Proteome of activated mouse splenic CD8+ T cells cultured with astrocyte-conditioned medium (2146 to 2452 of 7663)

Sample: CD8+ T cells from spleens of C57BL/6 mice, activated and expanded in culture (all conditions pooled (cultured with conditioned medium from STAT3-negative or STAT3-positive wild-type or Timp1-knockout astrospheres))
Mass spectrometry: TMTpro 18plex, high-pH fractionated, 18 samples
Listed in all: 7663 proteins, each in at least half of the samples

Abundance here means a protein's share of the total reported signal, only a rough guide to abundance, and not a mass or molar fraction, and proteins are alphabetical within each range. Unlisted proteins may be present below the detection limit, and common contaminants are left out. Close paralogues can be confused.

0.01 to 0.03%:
Angio-associated migratory cell protein (Aamp) [J3QN89]
Lysophosphatidylserine lipase ABHD12 (Abhd12) [Q99LR1]
3-ketoacyl-CoA thiolase A, peroxisomal (Acaa1a/Acaa1b) [Q921H8]
Adenosine kinase (Adk) [P55264]
ADP-dependent glucokinase (Adpgk) [Q8VDL4]
Mitochondrial inner membrane m-AAA protease component AFG3L1 (Afg3l1) [Q920A7]
Arf-GAP domain and FG repeat-containing protein 1 (Agfg1) [Q8K2K6]
AHNAK nucleoprotein 2 (Ahnak2) [Q3URZ6]
1,5-anhydro-D-fructose reductase (Akr1e2) [Q9DCT1]
Aflatoxin B1 aldehyde reductase member 2 (Akr7a2) [Q8CG76]
Aldehyde dehydrogenase family 16 member A1 (Aldh16a1) [Q571I9]
Alpha-methylacyl-CoA racemase (Amacr) [O09174]
AP-1 complex subunit gamma-like 2 (Ap1g2) [O88512]
ADP-ribosylation factor 1 (Arf1/Arf3/Arf2) [P84078]
Rho GTPase-activating protein 18 (Arhgap18) [Q8K0Q5]
Rho GTPase-activating protein 25 (Arhgap25) [Q8BYW1]
Rho GTPase-activating protein 5 (Arhgap5) [P97393]
Rho guanine nucleotide exchange factor 12 (Arhgef12) [Q8R4H2]
Actin-related protein 2/3 complex subunit 1A (Arpc1a) [Q9R0Q6]
Acid ceramidase (Asah1) [Q9WV54]
Isoaspartyl peptidase/L-asparaginase (Asrgl1) [Q8C0M9]
Autophagy-related protein 2 homolog B (Atg2b) [Q80XK6]
Atlastin-3 (Atl3) [Q91YH5]
ATP synthase F(1) complex subunit epsilon, mitochondrial (Atp5f1e) [P56382]
V-type proton ATPase 16 kDa proteolipid subunit c (Atp6v0c) [P63082]
V-type proton ATPase subunit d 1 (Atp6v0d1) [P51863]
V-type proton ATPase subunit E 1 (Atp6v1e1) [P50518]
Ataxin-2 (Atxn2) [O70305]
Methylglutaconyl-CoA hydratase, mitochondrial (Auh) [Q9JLZ3]
Protein BUD31 homolog (Bud31) [Q6PGH1]
Complement component 1 Q subcomponent-binding protein, mitochondrial (C1qbp) [O35658]
Cell adhesion molecule 1 (Cadm1) [Q8R5M8]
F-actin-capping protein subunit alpha-2 (Capza2) [P47754]
Core-binding factor subunit beta (Cbfb) [Q08024]
E3 ubiquitin-protein ligase CBL-B (Cblb) [Q3TTA7]
Coiled-coil domain-containing protein 22 (Ccdc22) [Q9JIG7]
Coiled-coil domain-containing protein 6 (Ccdc6) [D3YZP9]
Coiled-coil domain-containing protein 86 (Ccdc86) [Q9JJ89]
Coiled-coil domain-containing protein 93 (Ccdc93) [Q7TQK5]
CD48 antigen (Cd48) [P18181]
Cell division cycle protein 16 homolog (Cdc16) [Q8R349]
Borealin (Cdca8) [Q8BHX3]
Cyclin-dependent kinase 1 (Cdk1) [P11440]
Cyclin-dependent kinase 6 (Cdk6) [Q64261]
Centromere protein F (Cenpf) [E9Q3P4]
Chromodomain-helicase-DNA-binding protein 1-like (Chd1l) [Q9CXF7]
Chromodomain-helicase-DNA-binding protein 2 (Chd2) [E9PZM4]
Mitochondrial disaggregase (Clpb) [Q60649]
Lipid scramblase CLPTM1L (Clptm1l) [Q8BXA5]
CCR4-NOT transcription complex subunit 10 (Cnot10) [Q8BH15]
Protein canopy homolog 3 (Cnpy3) [Q9DAU1]
Conserved oligomeric Golgi complex subunit 2 (Cog2) [Q921L5]
Conserved oligomeric Golgi complex subunit 3 (Cog3) [Q8CI04]
Conserved oligomeric Golgi complex subunit 5 (Cog5) [Q8C0L8]
Conserved oligomeric Golgi complex subunit 6 (Cog6) [Q8R3I3]
Conserved oligomeric Golgi complex subunit 7 (Cog7) [Q3UM29]
Procollagen galactosyltransferase 1 (Colgalt1) [Q8K297]
COP9 signalosome complex subunit 5 (Cops5) [O35864]
Complement component receptor 1-like protein (Cr1l) [Q64735]
Cysteine-rich protein 2 (Crip2) [Q9DCT8]
Crk-like protein (Crkl) [P47941]
Cytokine receptor-like factor 3 (Crlf3) [Q9Z2L7]
Quinone oxidoreductase (Cryz) [P47199]
RNA polymerase II subunit A C-terminal domain phosphatase (Ctdp1) [Q7TSG2]
CTP synthase 2 (Ctps2) [P70303]
Cathepsin B (Ctsb) [P10605]
NADH-cytochrome b5 reductase 1 (Cyb5r1) [Q9DB73]
Cytochrome c1, heme protein, mitochondrial (Cyc1) [Q9D0M3]
Disheveled-associated activator of morphogenesis 1 (Daam1) [Q8BPM0]
Aspartate--tRNA ligase, mitochondrial (Dars2) [Q8BIP0]
Drebrin-like protein (Dbnl) [Q62418]
Lariat debranching enzyme (Dbr1) [Q923B1]
ATP-dependent RNA helicase DDX51 (Ddx51) [Q6P9R1]
Dehydrogenase/reductase SDR family member 7 (Dhrs7) [Q9CXR1]
Dimethyladenosine transferase (Dimt1) [Q9D0D4]
DIS3-like exonuclease 2 (Dis3l2) [Q8CI75]
Dynein axonemal assembly factor 5 (Dnaaf5) [B9EJR8]
Aspartyl aminopeptidase (Dnpep) [Q9Z2W0]
Dedicator of cytokinesis protein 5 (Dock5) [B2RY04]
Docking protein 2 (Dok2) [O70469]
Peroxisomal bifunctional enzyme (Ehhadh) [Q9DBM2]
ER membrane protein complex subunit 3 (Emc3) [Q99KI3]
ER membrane protein complex subunit 8 (Emc8) [O70378]
Endoplasmic reticulum resident protein 29 (Erp29) [P57759]
Acyl-CoA 6-desaturase (Fads2) [Q9Z0R9]
FAS-associated factor 2 (Faf2) [Q3TDN2]
Protein FAM3C (Fam3c) [Q91VU0]
Fibronectin (Fn1) [P11276]
Ras GTPase-activating protein-binding protein 2 (G3bp2) [P97379]
Gamma-aminobutyric acid receptor-associated protein-like 2 (Gabarapl2) [P60521]
UDP-glucose 4-epimerase (Gale) [Q8R059]
H/ACA ribonucleoprotein complex subunit 1 (Gar1) [Q9CY66]
Guanylate-binding protein 9 (Gbp9) [Q8BTS3]
GRIP and coiled-coil domain-containing protein 1 (Gcc1) [Q9D4H2]
ATPase GET3 (Get3) [O54984]
Ribosome-releasing factor 2, mitochondrial (Gfm2) [Q8R2Q4]
Vitamin K-dependent gamma-carboxylase (Ggcx) [Q9QYC7]
Beta-galactosidase (Glb1) [P23780]
Glycolipid transfer protein (Gltp) [Q9JL62]
Cytokine-like nuclear factor N-PAC (Glyr1) [Q922P9]
GEM-interacting protein (Gmip) [Q6PGG2]
Mannose-1-phosphate guanylyltransferase regulatory subunit alpha (Gmppa) [Q922H4]
N-acetylglucosamine-6-sulfatase (Gns) [Q8BFR4]
Golgi-associated PDZ and coiled-coil motif-containing protein (Gopc) [Q8BH60]
Protein GPR107 (Gpr107) [Q8BUV8]
Glyoxylate reductase/hydroxypyruvate reductase (Grhpr) [Q91Z53]
General transcription factor IIE subunit 1 (Gtf2e1) [Q9D0D5]
General transcription factor IIE subunit 2 (Gtf2e2) [Q9D902]
General transcription factor 3C polypeptide 4 (Gtf3c4) [Q8BMQ2]
Guanylate kinase (Guk1) [Q64520]
H-2 class I histocompatibility antigen, Q7 alpha chain (H2-Q7) [P14429]
Protein HIRA (Hira) [Q61666]
HIRA-interacting protein 3 (Hirip3) [Q8BLH7]
Helicase-like transcription factor (Hltf) [Q6PCN7]
Protein Hook homolog 3 (Hook3) [Q8BUK6]
Protein HTATIP2 (Htatip2) [Q9Z2G9]
U3 small nucleolar ribonucleoprotein protein IMP4 (Imp4) [Q8VHZ7]
Type II inositol 1,4,5-trisphosphate 5-phosphatase (Inpp5b) [Q8K337]
Importin-11 (Ipo11) [Q8K2V6]
IQ motif containing GTPase activating protein 3 (Iqgap3) [F8VQ29]
Probable E3 ubiquitin-protein ligase IRF2BPL (Irf2bpl) [Q8K3X4]
Pre-mRNA-splicing factor ISY1 homolog (Isy1) [Q69ZQ2]
E3 ubiquitin-protein ligase Itchy (Itch) [Q8C863]
Isovaleryl-CoA dehydrogenase, mitochondrial (Ivd) [Q9JHI5]
Tyrosine-protein kinase JAK3 (Jak3) [Q62137]
Kelch repeat and BTB domain-containing protein 11 (Kbtbd11) [Q8BNW9]
Voltage-gated potassium channel subunit beta-2 (Kcnab2) [P62482]
Kinesin-like protein KIF2C (Kif2c) [Q922S8]
Kelch domain-containing protein 4 (Klhdc4) [Q921I2]
Histone-lysine N-methyltransferase 2D (Kmt2d) [Q6PDK2]
KRR1 small subunit processome component homolog (Krr1) [Q8BGA5]
LIM and senescent cell antigen-like-containing domain protein 1 (Lims1) [Q99JW4]
MAP kinase-activating death domain protein (Madd) [Q80U28]
Protein mago nashi homolog (Magoh/Magohb) [P61327]
Epididymis-specific alpha-mannosidase (Man2b2) [O54782]
Microtubule-associated protein 1A (Map1a) [Q9QYR6]
Dual specificity mitogen-activated protein kinase kinase 1 (Map2k1) [P31938]
Mitogen-activated protein kinase kinase kinase 4 (Map3k4) [O08648]
MAP7 domain-containing protein 1 (Map7d1) [A2AJI0]
Microtubule-associated protein RP/EB family member 1 (Mapre1) [Q61166]
Methyl-CpG-binding domain protein 2 (Mbd2) [Q9Z2E1]
Methyl-CpG-binding domain protein 3 (Mbd3) [Q9Z2D8]
Cell surface glycoprotein MUC18 (Mcam) [Q8R2Y2]
Methylcrotonoyl-CoA carboxylase subunit alpha, mitochondrial (Mccc1) [Q99MR8]
Mediator of RNA polymerase II transcription subunit 12 (Med12) [A2AGH6]
LRP chaperone MESD (Mesd) [Q9ERE7]
Methionine aminopeptidase 1 (Metap1) [Q8BP48]
Malectin (Mlec) [Q6ZQI3]
DNA mismatch repair protein Mlh1 (Mlh1) [Q9JK91]
Large ribosomal subunit protein bL28m (Mrpl28) [Q9D1B9]
Large ribosomal subunit protein uL3m (Mrpl3) [Q99N95]
Large ribosomal subunit protein uL29m (Mrpl47) [Q8K2Y7]
Small ribosomal subunit protein mS34 (Mrps34) [Q9JIK9]
Small ribosomal subunit protein uS7m (Mrps7) [Q80X85]
Small ribosomal subunit protein uS9m (Mrps9) [Q9D7N3]
Myocardin-related transcription factor B (Mrtfb) [P59759]
Protein misato homolog 1 (Msto1) [Q2YDW2]
Metaxin-2 (Mtx2) [O88441]
Myeloid-derived growth factor (Mydgf) [Q9CPT4]
Nibrin (Nbn) [Q9R207]
Neutral cholesterol ester hydrolase 1 (Nceh1) [Q8BLF1]
Nucleoporin NDC1 (Ndc1) [Q8VCB1]
NADH dehydrogenase [ubiquinone] 1 alpha subcomplex subunit 12 (Ndufa12) [Q7TMF3]
Complex I intermediate-associated protein 30, mitochondrial (Ndufaf1) [Q9CWX2]
E3 ubiquitin-protein ligase NEDD4-like (Nedd4l) [Q8CFI0]
NFU1 iron-sulfur cluster scaffold homolog, mitochondrial (Nfu1) [Q9QZ23]
NHL repeat-containing protein 2 (Nhlrc2) [Q8BZW8]
MKI67 FHA domain-interacting nucleolar phosphoprotein (Nifk) [Q91VE6]
Nipped-B-like protein (Nipbl) [Q6KCD5]
Nucleolar protein 16 (Nop16) [Q9CPT5]
NPC intracellular cholesterol transporter 2 (Npc2) [Q9Z0J0]
Probable aminopeptidase NPEPL1 (Npepl1) [Q6NSR8]
28S rRNA (cytosine-C(5))-methyltransferase (Nsun5) [Q8K4F6]
NudC domain-containing protein 3 (Nudcd3) [Q8R1N4]
Nucleoporin p58/p45 (Nup58) [Q8R332]
Obscurin-like protein 1 (Obsl1) [D3YYU8]
Oxysterol-binding protein-related protein 9 (Osbpl9) [A2A8Z1]
tRNA N6-adenosine threonylcarbamoyltransferase (Osgep) [Q8BWU5]
Ubiquitin thioesterase OTUB1 (Otub1) [Q7TQI3]
Protein-arginine deiminase type-2 (Padi2) [Q08642]
Protein mono-ADP-ribosyltransferase PARP10 (Parp10) [Q8CIE4]
Propionyl-CoA carboxylase beta chain, mitochondrial (Pccb) [Q99MN9]
PCI domain-containing protein 2 (Pcid2) [Q8BFV2]
Protein disulfide-isomerase A5 (Pdia5) [Q921X9]
3-phosphoinositide-dependent protein kinase 1 (Pdpk1) [Q9Z2A0]
Pyridoxal kinase (Pdxk) [Q8K183]
PDZ domain-containing protein 8 (Pdzd8) [B9EJ80]
Protein pelota homolog (Pelo) [Q80X73]
Phosphoglycerate mutase 1 (Pgam1) [Q9DBJ1]
Phosphoacetylglucosamine mutase (Pgm3) [Q9CYR6]
Glycerol-3-phosphate phosphatase (Pgp) [Q8CHP8]
Phosphorylated adapter RNA export protein (Phax) [Q9JJT9]
Phosphatidylinositol 4,5-bisphosphate 3-kinase catalytic subunit delta isoform (Pik3cd) [O35904]
Phosphatidylinositol 5-phosphate 4-kinase type-2 beta (Pip4k2b) [Q80XI4]
Phosphatidylinositol 5-phosphate 4-kinase type-2 gamma (Pip4k2c) [Q91XU3]
Procollagen-lysine,2-oxoglutarate 5-dioxygenase 1 (Plod1) [Q9R0E2]
Pyridoxal phosphate homeostasis protein (Plpbp) [Q9Z2Y8]
Polymerase delta-interacting protein 3 (Poldip3) [Q8BG81]
DNA-directed RNA polymerase (Polr3a) [B2RXC6]
Protein phosphatase 1A (Ppm1a) [P49443]
Serine/threonine-protein phosphatase 2A catalytic subunit alpha isoform (Ppp2ca) [P63330]
Serine/threonine-protein phosphatase 2A 65 kDa regulatory subunit A beta isoform (Ppp2r1b) [Q7TNP2]
Serine/threonine-protein phosphatase 2A 56 kDa regulatory subunit alpha isoform (Ppp2r5a) [Q6PD03]
Serine/threonine-protein phosphatase 2B catalytic subunit beta isoform (Ppp3cb) [P48453]
Serine/threonine-protein phosphatase 4 regulatory subunit 2 (Ppp4r2) [Q0VGB7]
Peroxiredoxin-4 (Prdx4) [O08807]
Phosphatidylinositol 3,4,5-trisphosphate-dependent Rac exchanger 1 protein (Prex1) [Q69ZK0]
5'-AMP-activated protein kinase subunit gamma-1 (Prkag1) [O54950]
cAMP-dependent protein kinase type II-alpha regulatory subunit (Prkar2a) [P12367]
Protein kinase C delta type (Prkcd) [P28867]
Glucosidase 2 subunit beta (Prkcsh) [O08795]
Protein PRRC2B (Prrc2b) [Q7TPM1]
Exopolyphosphatase PRUNE1 (Prune1) [Q8BIW1]
Phosphoserine aminotransferase (Psat1) [Q99K85]
PH and SEC7 domain-containing protein 4 (Psd4) [Q8BLR5]
Proteasome subunit beta type-3 (Psmb3) [Q9R1P1]
Proteasome subunit beta type-9 (Psmb9) [P28076]
Transcriptional regulator protein Pur-beta (Purb) [O35295]
Periodic tryptophan protein 1 homolog (Pwp1) [Q99LL5]
Glycogen phosphorylase, liver form (Pygl) [Q9ET01]
Splicing factor C9orf78 homolog (Q3TQI7)
Ras-related protein Rab-8B (Rab8b) [P61028]
RNA-binding protein Raly (Raly) [Q64012]
Histone-binding protein RBBP4 (Rbbp4) [Q60972]
Transcription factor p65 (Rela) [Q04207]
All-trans-retinol 13,14-reductase (Retsat) [Q64FW2]
Raftlin (Rftn1) [Q6A0D4]
Mitochondrial Rho GTPase 1 (Rhot1) [Q8BG51]
Rapamycin-insensitive companion of mTOR (Rictor) [Q6QI06]
Serine/threonine-protein kinase RIO1 (Riok1) [Q922Q2]
Ribosomal oxygenase 2 (Riox2) [Q8CD15]
E3 ubiquitin-protein ligase RNF114 (Rnf114) [Q9ET26]
mRNA-capping enzyme (Rngtt) [O55236]
Large ribosomal subunit protein eL30 (Rpl30) [P62889]
Large ribosomal subunit protein uL6 (Rpl9) [P51410]
Small ribosomal subunit protein uS8 (Rps15a) [P62245]
Small ribosomal subunit protein uS12 (Rps23) [P62267]
Ribosomal protein S6 kinase alpha-5 (Rps6ka5) [Q8C050]
Ras-related GTP-binding protein C (Rragc) [Q99K70]
Ribosomal RNA processing protein 1 homolog A (Rrp1) [P56183]
Runt-related transcription factor 3 (Runx3) [Q64131]
Protein SAAL1 (Saal1) [Q9D2C2]
Selenocysteine lyase (Scly) [Q9JLI6]
Secernin-1 (Scrn1) [Q9CZC8]
Protein SEC13 homolog (Sec13) [Q9D1M0]
Septin-7 (Septin7) [O55131]
Splicing factor, suppressor of white-apricot homolog (Sfswap) [Q3USH5]
Endophilin-B1 (Sh3glb1) [Q9JK48]
S-phase kinase-associated protein 1 (Skp1) [Q9WTX5]
Monocarboxylate transporter 4 (Slc16a3) [P57787]
Mitochondrial dicarboxylate carrier (Slc25a10) [Q9QZD8]
Long-chain fatty acid transport protein 4 (Slc27a4) [Q91VE0]
Structural maintenance of chromosomes protein 5 (Smc5) [Q8CG46]
Telomerase-binding protein EST1A (Smg6) [P61406]
Sorting nexin-27 (Snx27) [Q3UHD6]
Sterol O-acyltransferase 1 (Soat1) [Q61263]
Signal peptidase complex subunit 2 (Spcs2) [Q9CYN2]
Serine palmitoyltransferase 1 (Sptlc1) [O35704]
Serine/arginine repetitive matrix protein 1 (Srrm1) [Q52KI8]
Serine/arginine-rich splicing factor 9 (Srsf9) [Q9D0B0]
RNA polymerase II subunit A C-terminal domain phosphatase SSU72 (Ssu72) [Q9CY97]
CST complex subunit STN1 (Stn1) [Q8K2X3]
Spermatid perinuclear RNA-binding protein (Strbp) [Q91WM1]
SURP and G-patch domain-containing protein 1 (Sugp1) [Q8CH02]
ATP-dependent RNA helicase SUPV3L1, mitochondrial (Supv3l1) [Q80YD1]
Nesprin-3 (Syne3) [Q4FZC9]
Serine/threonine-protein kinase TAO1 (Taok1) [Q5F2E8]
Tapasin-related protein (Tapbpl) [Q8VD31]
Transducin beta-like protein 2 (Tbl2) [Q9R099]
Tyrosyl-DNA phosphodiesterase 1 (Tdp1) [Q8BJ37]
Thymocyte nuclear protein 1 (Thyn1) [Q91YJ3]
Transducin-like enhancer protein 3 (Tle3) [Q08122]
Transmembrane 9 superfamily member 3 (Tm9sf3) [Q9ET30]
Transmembrane emp24 domain-containing protein 10 (Tmed10) [Q9D1D4]
Transmembrane emp24 domain-containing protein 4 (Tmed4) [Q8R1V4]
Transmembrane protein 209 (Tmem209) [Q8BRG8]
Protein O-mannosyl-transferase TMTC3 (Tmtc3) [Q8BRH0]
Trinucleotide repeat-containing gene 6B protein (Tnrc6b) [Q8BKI2]
DNA topoisomerase 3-beta-1 (Top3b) [Q9Z321]
Tumor protein D54 (Tpd52l2) [Q9CYZ2]
Tripeptidyl-peptidase 1 (Tpp1) [O89023]
tRNA methyltransferase 10 homolog C (Trmt10c) [Q3UFY8]
tRNA (adenine(58)-N(1))-methyltransferase non-catalytic subunit TRM6 (Trmt6) [Q8CE96]
Mitochondrial tRNA-specific 2-thiouridylase 1 (Trmu) [Q9DAT5]
Tubulin alpha-4A chain (Tuba4a) [P68368]
Tubulin beta-6 chain (Tubb6) [Q922F4]
(E3-independent) E2 ubiquitin-conjugating enzyme UBE2O (Ube2o) [Q6ZPJ3]
UBX domain-containing protein 6 (Ubxn6) [Q99PL6]
UBX domain-containing protein 7 (Ubxn7) [Q6P5G6]
Ufm1-specific protease 2 (Ufsp2) [Q99K23]
Ubiquitin carboxyl-terminal hydrolase 10 (Usp10) [P52479]
Ubiquitin carboxyl-terminal hydrolase 34 (Usp34) [Q6ZQ93]
U3 small nucleolar RNA-associated protein 25 homolog (Utp25) [Q8BTT6]
UV radiation resistance-associated protein (Uvrag) [Q8K245]
Vesicle-associated membrane protein-associated protein B (Vapb) [Q9QY76]
Vacuolar protein sorting-associated protein 29 (Vps29) [Q9QZ88]
Vacuolar protein sorting-associated protein 33B (Vps33b) [P59016]
Vacuolar protein sorting-associated protein 45 (Vps45) [P97390]
Syndetin (Vps50) [Q8CI71]
WD repeat-containing protein 37 (Wdr37) [Q8CBE3]
WAS/WASL-interacting protein family member 1 (Wipf1) [Q8K1I7]
Exportin-4 (Xpo4) [Q9ESJ0]
Transcriptional repressor protein YY1 (Yy1) [Q00899]
Zinc finger CCCH type containing 7 A (Zc3h7a) [E9PWW6]
Zinc finger CCHC domain-containing protein 8 (Zcchc8) [Q9CYA6]
DBIRD complex subunit ZNF326 (Znf326) [O88291]
Zyxin (Zyx) [Q62523]